Basement membrane-specific heparan sulfate proteoglycan core protein (I79_010495), Cricetulus griseus [G3HIM1]

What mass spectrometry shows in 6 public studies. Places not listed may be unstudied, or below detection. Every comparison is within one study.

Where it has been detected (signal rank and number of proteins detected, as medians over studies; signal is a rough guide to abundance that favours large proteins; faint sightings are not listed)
• CHO-K1GS cells	#240 of 4700 (1 study)
• CHO-K1 cells	#430 of 4400 (3 studies, 430 to 2000)

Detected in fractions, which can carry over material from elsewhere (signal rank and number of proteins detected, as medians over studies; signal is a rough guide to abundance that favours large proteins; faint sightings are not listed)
• CHO-K1 cells, extracellular vesicles	#4 of 280 (1 study)
• CHO-K1 cells, microvesicles	#5 of 300 (1 study)
• CHO cells, subcellular fractions pooled	#270 of 4600 (1 study)
• CHO cells, culture medium	#270 of 1400 (1 study)

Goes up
• CHO-K1 suspension cells from bioreactor cultures; late death phase vs logarithmic phase: 8.3x (n=2)

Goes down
• non-antibody-producing CHO-K1GS cells grown in shake-flask culture; stationary phase (168 h) vs exponential growth phase (96 h): 1.5x (n=4)

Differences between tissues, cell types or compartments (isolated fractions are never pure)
• Cricetulus griseus CHO-K1 cells; small extracellular vesicles vs microvesicles, logarithmic phase: 2.1x higher (n=2)
• Cricetulus griseus CHO-K1 cells; small extracellular vesicles vs soluble host cell protein, logarithmic phase: 44x higher (n=2)